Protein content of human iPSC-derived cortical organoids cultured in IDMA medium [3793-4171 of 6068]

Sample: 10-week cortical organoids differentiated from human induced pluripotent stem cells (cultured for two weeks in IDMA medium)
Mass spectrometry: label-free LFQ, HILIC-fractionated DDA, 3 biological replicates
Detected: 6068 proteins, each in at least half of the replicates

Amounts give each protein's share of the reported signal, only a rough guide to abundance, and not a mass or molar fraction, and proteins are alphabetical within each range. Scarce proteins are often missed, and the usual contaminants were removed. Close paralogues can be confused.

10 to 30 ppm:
Angio-associated migratory cell protein (AAMP); Adenosine deaminase (ADA); Adenylate cyclase type 1 (ADCY1); Adenylate cyclase type 2 (ADCY2); ADP-dependent glucokinase (ADPGK); Transcription factor Gibbin (AHDC1); A-kinase anchor protein 10, mitochondrial (AKAP10); A-kinase anchor protein 17A (AKAP17A); AKT-interacting protein (AKTIP); Aldehyde dehydrogenase family 16 member A1 (ALDH16A1); Chitobiosyldiphosphodolichol beta-mannosyltransferase (ALG1).
Ankyrin repeat and sterile alpha motif domain-containing protein 1B (ANKS1B); Anoctamin-8 (ANO8); Annexin A1 (ANXA1); AP-3 complex subunit beta-1 (AP3B1); MICOS complex subunit MIC27 (APOOL); Brefeldin A-inhibited guanine nucleotide-exchange protein 2 (ARFGEF2); Rho GTPase-activating protein 12 (ARHGAP12); ADP-ribosylation factor-like protein 2-binding protein (ARL2BP); Armadillo repeat-containing X-linked protein 1 (ARMCX1); Arsenite methyltransferase (AS3MT); Arginyl-tRNA--protein transferase 1 (ATE1).
Autophagy-related protein 2 homolog B (ATG2B); Atrophin-1 (ATN1); Methylglutaconyl-CoA hydratase, mitochondrial (AUH); BRISC and BRCA1-A complex member 2 (BABAM2); Bcl2-associated agonist of cell death (BAD); Apoptosis regulator BAX (BAX); BCAS3 microtubule associated cell migration factor (BCAS3); BCL11 transcription factor A (BCL11A); B-cell CLL/lymphoma 9 protein (BCL9); Protein bicaudal D homolog 2 (BICD2); Dual E2 ubiquitin-conjugating enzyme/E3 ubiquitin-protein ligase BIRC6 (BIRC6).
Bridge-like lipid transfer protein family member 3B (BLTP3B); Biorientation of chromosomes in cell division protein 1-like 1 (BOD1L1); BLOC-1-related complex subunit 6 (BORCS6); BSD domain-containing protein 1 (BSDC1); Voltage-dependent calcium channel subunit alpha-2/delta-2 (CACNA2D2); Voltage-dependent calcium channel subunit alpha-2/delta-3 (CACNA2D3); Voltage-dependent calcium channel beta subunit-associated regulatory protein (CBARP); Coiled-coil domain-containing protein 134 (CCDC134); Coiled-coil domain-containing protein 43 (CCDC43); Cyclin-K (CCNK); CD99 antigen (CD99).
Cell division cycle protein 16 homolog (CDC16); Pre-mRNA-processing factor 17 (CDC40); Centrosomal protein of 97 kDa (CEP97); Rab proteins geranylgeranyltransferase component A 2 (CHML); Carbohydrate sulfotransferase 10 (CHST10); Cytosolic iron-sulfur assembly component 3 (CIAO3); H(+)/Cl(-) exchange transporter 4 (CLCN4); CCR4-NOT transcription complex subunit 4 (CNOT4); Cytochrome c oxidase assembly factor 1 homolog (COA1); Cytochrome c oxidase assembly factor 7 (COA7); Conserved oligomeric Golgi complex subunit 1 (COG1).
Coilin (COIL); Collagen alpha-1(VI) chain (COL6A1); COMM domain-containing protein 3 (COMMD3); COMM domain-containing protein 4 (COMMD4); Ubiquinone biosynthesis O-methyltransferase, mitochondrial (COQ3); Ubiquinone biosynthesis monooxygenase COQ6, mitochondrial (COQ6); Atypical kinase COQ8A, mitochondrial (COQ8A); Ubiquinone biosynthesis protein COQ9, mitochondrial (COQ9); Copine-5 (CPNE5); CUB and sushi domain-containing protein 1 (CSMD1); Dipeptidyl peptidase 1 (CTSC).
Cytochrome b-245 chaperone 1 (CYBC1); Dolichyl-diphosphooligosaccharide--protein glycosyltransferase subunit DAD1 (DAD1); DDB1- and CUL4-associated factor 13 (DCAF13); DCN1-like protein 5 (DCUN1D5); Phospholipase DDHD1 (DDHD1); Probable ATP-dependent RNA helicase DDX20 (DDX20); Diacylglycerol O-acyltransferase 1 (DGAT1); Dihydroorotate dehydrogenase (quinone), mitochondrial (DHODH); Protein diaphanous homolog 2 (DIAPH2); DnaJ homolog subfamily C member 10 (DNAJC10); Protein DPCD (DPCD).
Zinc finger protein neuro-d4 (DPF1); Zinc finger protein ubi-d4 (DPF2); Diphthine methyl ester synthase (DPH5); Dolichol-phosphate mannosyltransferase subunit 3 (DPM3); Protein Dr1 (DR1); Segment polarity protein dishevelled homolog DVL-2 (DVL2); Ethylmalonyl-CoA decarboxylase (ECHDC1); Endonuclease/exonuclease/phosphatase family domain-containing protein 1 (EEPD1); Histone-lysine N-methyltransferase EHMT2 (EHMT2); Cytosolic endo-beta-N-acetylglucosaminidase (ENGASE); Mammalian ependymin-related protein 1 (EPDR1).
General transcription and DNA repair factor IIH helicase subunit XPD (ERCC2); Endoplasmic reticulum metallopeptidase 1 (ERMP1); Extended synaptotagmin-2 (ESYT2); Exosome complex component RRP42 (EXOSC7); Exostosin-like 3 (EXTL3); Fanconi anemia core complex-associated protein 100 (FAAP100); Acyl-CoA (8-3)-desaturase (FADS1); Protein FAM110B (FAM110B); Protein FAM131B (FAM131B); Protein FAM177A1 (FAM177A1); Glycosaminoglycan xylosylkinase (FAM20B).
Protein FAM210A (FAM210A); Protein FAM234B (FAM234B); Protein FAM91A1 (FAM91A1); F-box only protein 30 (FBXO30); F-box only protein 42 (FBXO42); Bis(5'-adenosyl)-triphosphatase (FHIT); Four-jointed box protein 1 (FJX1); Peptidyl-prolyl cis-trans isomerase FKBP10 (FKBP10); Leucine-rich repeat transmembrane protein FLRT3 (FLRT3); Fibronectin type-III domain-containing protein 3A (FNDC3A); Forkhead box protein K2 (FOXK2).
pre-rRNA 2'-O-ribose RNA methyltransferase FTSJ3 (FTSJ3); Galactose mutarotase (GALM); N-acetylgalactosamine-6-sulfatase (GALNS); Transcriptional repressor p66-alpha (GATAD2A); Glutamyl-tRNA(Gln) amidotransferase subunit B, mitochondrial (GATB); Geranylgeranyl pyrophosphate synthase (GGPS1); ARF GTPase-activating protein GIT2 (GIT2); Golgi-associated plant pathogenesis-related protein 1 (GLIPR2); Glycine receptor subunit alpha-2 (GLRA2); Guanine nucleotide-binding protein G(olf) subunit alpha (GNAL); Guanine nucleotide-binding protein-like 3 (GNL3).
GPI-anchor transamidase component GPAA1 (GPAA1); Glycerol-3-phosphate acyltransferase 4 (GPAT4); GPN-loop GTPase 1 (GPN1); G-rich sequence factor 1 (GRSF1); Eukaryotic peptide chain release factor GTP-binding subunit ERF3B (GSPT2); Maleylacetoacetate isomerase (GSTZ1); Holocytochrome c-type synthase (HCCS); Histone deacetylase 5 (HDAC5); Non-histone chromosomal protein HMG-14 (HMGN1); Homer protein homolog 2 (HOMER2); Hippocalcin-like protein 4 (HPCAL4).
Heparan sulfate glucosamine 3-O-sulfotransferase 1 (HS3ST1); Putative hydroxypyruvate isomerase (HYI); Iron-sulfur cluster assembly factor IBA57, mitochondrial (IBA57); Iron-sulfur cluster assembly 1 homolog, mitochondrial (ISCA1); Pre-mRNA-splicing factor ISY1 homolog (ISY1); Integrin alpha-6 (ITGA6); Integral membrane protein 2B (ITM2B); Protein IWS1 homolog (IWS1); Histone acetyltransferase KAT7 (KAT7); Histone acetyltransferase KAT8 (KAT8); E3 ubiquitin-protein ligase KCMF1 (KCMF1).
Lysine-specific demethylase 5C (KDM5C); KH domain-containing, RNA-binding, signal transduction-associated protein 2 (KHDRBS2); Uncharacterized protein KIAA0930 (KIAA0930); Putative monooxygenase p33MONOX (KIAA1191); Kinesin-like protein KIF11 (KIF11); Kinesin-like protein (KIF1Bbeta); Kinesin-like protein KIF3C (KIF3C); Chromosome-associated kinesin KIF4A (KIF4A); DNA/RNA-binding protein KIN17 (KIN); Importin subunit alpha-7 (KPNA6); La-related protein 4B (LARP4B).
La-related protein 6 (LARP6); Lipid droplet-associated hydrolase (LDAH); LIM and calponin homology domains-containing protein 1 (LIMCH1); LIM domain kinase 1 (LIMK1); G-protein coupled receptor-associated protein LMBRD2 (LMBRD2); Lipase maturation factor 2 (LMF2); LON peptidase N-terminal domain and RING finger protein 2 (LONRF2); Low-density lipoprotein receptor-related protein 8 (LRP8); Volume-regulated anion channel subunit LRRC8A (LRRC8A); Leucine-rich repeat flightless-interacting protein 1 (LRRFIP1); Large subunit GTPase 1 homolog (LSG1).
U6 snRNA-associated Sm-like protein LSm1 (LSM1); LYR motif-containing protein 4 (LYRM4); LysM and putative peptidoglycan-binding domain-containing protein 1 (LYSMD1); Leucine zipper transcription factor-like protein 1 (LZTFL1); Mitotic spindle assembly checkpoint protein MAD2A (MAD2L1); m-AAA protease-interacting protein 1, mitochondrial (MAIP1); Mitogen-activated protein kinase kinase kinase 7 (MAP3K7); Myc-associated zinc finger protein (MAZ); Methyl-CpG-binding domain protein 3 (MBD3); Mapk-regulated corepressor-interacting protein 1 (MCRIP1); Menin (MEN1).
Meteorin-like protein (METRNL); Methyltransferase-like 26 (METTL26); N(6)-adenosine-methyltransferase catalytic subunit METTL3 (METTL3); Alpha-1,3-mannosyl-glycoprotein 4-beta-N-acetylglucosaminyltransferase B (MGAT4B); Uroporphyrinogen-III synthase (Mgu); Melanoma inhibitory activity protein 2 (MIA2); Calcium uptake protein 1, mitochondrial (MICU1); Migration and invasion enhancer 1 (MIEN1); Target of rapamycin complex subunit LST8 (MLST8); Matrix metalloproteinase-24 (MMP24); Multiple PDZ domain protein (MPDZ).
Methylthioribose-1-phosphate isomerase (MRI1); Large ribosomal subunit protein uL2m (MRPL2); Large ribosomal subunit protein bL21m (MRPL21); Large ribosomal subunit protein uL24m (MRPL24); Large ribosomal subunit protein bL27m (MRPL27); Large ribosomal subunit protein uL30m (MRPL30); Large ribosomal subunit protein bL32m (MRPL32); Large ribosomal subunit protein mL40 (MRPL40); Large ribosomal subunit protein mL41 (MRPL41); Large ribosomal subunit protein mL45 (MRPL45); Large ribosomal subunit protein mL46 (MRPL46).
Small ribosomal subunit protein uS11m (MRPS11); Small ribosomal subunit protein uS15m (MRPS15); Large ribosomal subunit protein mL66 (MRPS18A); Small ribosomal subunit protein uS3m (MRPS24); Small ribosomal subunit protein bS6m (MRPS6); Mitochondrial fission regulator 1-like (MTFR1L); Methylenetetrahydrofolate reductase (NADPH) (MTHFR); Translation initiation factor IF-2, mitochondrial (MTIF2); Translation initiation factor IF-3, mitochondrial (MTIF3); NEDD4-binding protein 1 (N4BP1); NEDD4-binding protein 2 (N4BP2).
Nuclear cap-binding protein subunit 2 (NCBP2); NADH dehydrogenase [ubiquinone] 1 alpha subcomplex assembly factor 4 (NDUFAF4); NADH dehydrogenase (ubiquinone) complex I, assembly factor 6 (NDUFAF6); Protein arginine methyltransferase NDUFAF7, mitochondrial (NDUFAF7); NADH dehydrogenase [ubiquinone] iron-sulfur protein 7, mitochondrial (NDUFS7); Negative elongation factor E (NELFE); Merlin (NF2); Nuclear factor 1 X-type (NFIX); NHL repeat-containing protein 2 (NHLRC2); NHS-like protein 1 (NHSL1); MKI67 FHA domain-interacting nucleolar phosphoprotein (NIFK).
Notchless protein homolog 1 (NLE1); Nucleoside diphosphate kinase, mitochondrial (NME4); Nucleolar protein 11 (NOL11); Nucleolar protein 4 (NOL4); 28S rRNA (cytosine(4447)-C(5))-methyltransferase (NOP2); Nitric oxide synthase-interacting protein (NOSIP); NAD(P)H dehydrogenase [quinone] 1 (NQO1); Nuclear receptor-binding protein 2 (NRBP2); Nurim (NRM); Neurexin-3 (NRXN3); Cytosolic 5'-nucleotidase 3A (NT5C3A).
Diphosphoinositol polyphosphate phosphohydrolase 1 (NUDT3); FMR1-interacting protein NUFIP2 (NUFIP2); 2-oxoglutarate dehydrogenase-like, mitochondrial (OGDHL); Serine/threonine-protein kinase PAK 4 (PAK4); Pre-B-cell leukemia transcription factor-interacting protein 1 (PBXIP1); Protein RRP5 homolog (PDCD11); Phosducin-like protein 3 (PDCL3); Peptide deformylase, mitochondrial (PDF); Profilin-2 (PFN2); Glycerol-3-phosphate phosphatase (PGP); PIH1 domain-containing protein 1 (PIH1D1).
Plakophilin-4 (PKP4); Lysosomal phospholipase A and acyltransferase (PLA2G15); 1-phosphatidylinositol 4,5-bisphosphate phosphodiesterase eta-2 (PLCH2); Patatin-like phospholipase domain-containing protein 6 (PNPLA6); GDP-fucose protein O-fucosyltransferase 2 (POFUT2); DNA-directed RNA polymerases I, II, and III subunit RPABC1 (POLR2E); DNA-directed RNA polymerase II subunit RPB7 (POLR2G); Serine/threonine-protein phosphatase with EF-hands 1 (PPEF1); Liprin-alpha-1 (PPFIA1); Peptidyl-prolyl cis-trans isomerase E (PPIE); Peptidyl-prolyl cis-trans isomerase F, mitochondrial (PPIF).
Peptidyl-prolyl cis-trans isomerase G (PPIG); RING-type E3 ubiquitin-protein ligase PPIL2 (PPIL2); Protein phosphatase 1 regulatory subunit 12C (PPP1R12C); Protein phosphatase 1 regulatory subunit 3F (PPP1R3F); Serine/threonine-protein phosphatase 2A 56 kDa regulatory subunit gamma isoform (PPP2R5C); Serine/threonine-protein phosphatase 4 regulatory subunit 1 (PPP4R1); Proline-rich protein PRCC (PRCC); 5'-AMP-activated protein kinase subunit gamma-2 (PRKAG2); Prominin-1 (PROM1); Neurotrypsin (PRSS12); Phosphatidylserine synthase 1 (PTDSS1).
Phosphatidylinositol 3,4,5-trisphosphate 3-phosphatase and dual-specificity protein phosphatase PTEN (PTEN); Prostaglandin reductase 3 (PTGR3); Protein-tyrosine kinase 2-beta (PTK2B); Tyrosine-protein phosphatase non-receptor type 12 (PTPN12); Tyrosine-protein phosphatase non-receptor type 2 (PTPN2); Pumilio homolog 3 (PUM3); Periodic tryptophan protein 2 homolog (PWP2); Pyrroline-5-carboxylate reductase 3 (PYCR3); Sulfhydryl oxidase 2 (QSOX2); Queuine tRNA-ribosyltransferase catalytic subunit 1 (QTRT1); Ras-related protein Rab-31 (RAB31).
Rab GTPase-binding effector protein 2 (RABEP2); Geranylgeranyl transferase type-2 subunit beta (RABGGTB); RalA-binding protein 1 (RALBP1); Retinoblastoma-binding protein 5 (RBBP5); RNA-binding protein 6 (RBM6); RNA binding motif protein, X-linked-like-1 (RBMXL1); Receptor expression-enhancing protein 2 (REEP2); Arginine-glutamic acid dipeptide repeats protein (RERE); Regulating synaptic membrane exocytosis protein 4 (RIMS4); Rho family-interacting cell polarization regulator 1 (RIPOR1); E3 ubiquitin-protein ligase RNF123 (RNF123).
Ribonucleoside-diphosphate reductase subunit M2 (RRM2); U3 small nucleolar RNA-interacting protein 2 (RRP9); RUN and FYVE domain-containing protein 1 (RUFY1); Protein S100-A13 (S100A13); Scaffold attachment factor B2 (SAFB2); Protein Smaug homolog 2 (SAMD4B); Protein sidekick-2 (SDK2); Protein transport protein Sec24D (SEC24D); Selenide, water dikinase 2 (SEPHS2); Serine incorporator 1 (SERINC1); Splicing factor 3A subunit 2 (SF3A2).
SH2 domain-containing protein 3C (SH2D3C); E3 ubiquitin-protein ligase SH3RF3 (SH3RF3); Leucine-rich repeat protein SHOC-2 (SHOC2); Solute carrier family 22 member 23 (SLC22A23); Long-chain fatty acid transport protein 1 (SLC27A1); Proton myo-inositol cotransporter (SLC2A13); Solute carrier family 2, facilitated glucose transporter member 3 (SLC2A3/SLC2A14); SLC35A4 upstream open reading frame protein (SLC35A4); Choline transporter-like protein 5 (SLC44A5); Sodium bicarbonate cotransporter 3 (SLC4A7); Vacuolar-sorting protein SNF8 (SNF8).
Smad nuclear-interacting protein 1 (SNIP1); Small nuclear ribonucleoprotein-associated proteins B and B' (SNRPB); Ankyrin repeat domain-containing protein SOWAHC (SOWAHC); Sperm-associated antigen 7 (SPAG7); Msx2-interacting protein (SPEN); A-kinase anchor protein SPHKAP (SPHKAP); Signal recognition particle receptor subunit alpha (SRPRA); Serine/arginine-rich splicing factor 4 (SRSF4); Protein phosphatase Slingshot homolog 2 (SSH2); Stomatin (STOM); Syntaxin-binding protein 3 (STXBP3).
SURP and G-patch domain-containing protein 1 (SUGP1); Sulfotransferase 4A1 (SULT4A1); Syntabulin (SYBU); Synaptotagmin-13 (SYT13); Synaptotagmin-5 (SYT5); TGF-beta-activated kinase 1 and MAP3K7-binding protein 3 (TAB3); Transmembrane anterior posterior transformation protein 1 homolog (TAPT1); Tubulin-specific chaperone cofactor E-like protein (TBCEL); TATA box-binding protein-like 1 (TBPL1); TRPM8 channel-associated factor 1 (TCAF1); Transcription elongation factor A protein-like 1 (TCEAL1).
Transcription elongation factor A protein-like 2 (TCEAL2); Transcription factor 4 (TCF4); T-complex protein 11-like protein 1 (TCP11L1); Testis-expressed protein 2 (TEX2); Mitochondrial import inner membrane translocase subunit Tim13 (TIMM13); Delta(14)-sterol reductase TM7SF2 (TM7SF2); Transmembrane protein 132B (TMEM132B); Transmembrane protein 160 (TMEM160); Transmembrane protein 214 (TMEM214); Sigma intracellular receptor 2 (TMEM97); Protein O-mannosyl-transferase TMTC3 (TMTC3).
Thioredoxin-related transmembrane protein 2 (TMX2); Mitochondrial import receptor subunit TOM34 (TOMM34); Torsin-1A (TOR1A); E3 ubiquitin/ISG15 ligase TRIM25 (TRIM25); Pseudouridylate synthase TRUB1 (TRUB1); Tetraspanin-6 (TSPAN6); Protein tweety homolog 1 (TTYH1); Tumor suppressor candidate 2 (TUSC2); Ubiquitin-conjugating enzyme E2 J1 (UBE2J1); Ubiquitin-conjugating enzyme E2 Q1 (UBE2Q1); UBX domain-containing protein 4 (UBXN4).
Uridine-cytidine kinase 2 (UCK2); Protein unc-119 homolog A (UNC119); Regulator of nonsense transcripts 3B (UPF3B); Ubiquitin carboxyl-terminal hydrolase 4 (USP4); Vesicle-associated membrane protein 7 (VAMP7); Vezatin (VEZT); Neurosecretory protein VGF (VGF); Vam6/Vps39-like protein (VPS39); Vacuolar protein sorting-associated protein 41 homolog (VPS41); von Willebrand factor A domain-containing protein 8 (VWA8); WD repeat-containing protein 3 (WDR3).
WD repeat-containing protein 36 (WDR36); WAS/WASL-interacting protein family member 3 (WIPF3); NEDD4-like E3 ubiquitin-protein ligase WWP2 (WWP2); XK-related protein 4 (XKR4); 5'-3' exoribonuclease 1 (XRN1); Y-box-binding protein 2 (YBX2); YEATS domain-containing protein 4 (YEATS4); Protein YIF1B (YIF1B); Transcriptional repressor protein YY1 (YY1); Zinc finger CCCH domain-containing protein 7A (ZC3H7A); Zinc finger CCCH domain-containing protein 7B (ZC3H7B).
Zinc finger TRAF-type-containing protein 1 (ZFTRAF1); Zinc finger MYM-type protein 3 (ZMYM3); Zinc finger MYM-type protein 4 (ZMYM4); Zinc finger MYND domain-containing protein 11 (ZMYND11); Protein ZNRD2 (ZNRD2).